Triticum aestivum LOC123128045, Peptidase M20 dimerisation domain-containing protein [A0A3B6NT08]

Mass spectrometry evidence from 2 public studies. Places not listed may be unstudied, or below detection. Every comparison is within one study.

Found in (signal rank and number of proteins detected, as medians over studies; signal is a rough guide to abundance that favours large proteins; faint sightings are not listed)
wheat flour  #380 of 1900 (1 study)
root  #800 of 6100 (1 study)
sourdough (microbial community with Triticum aestivum)  #1100 of 2500 (1 study)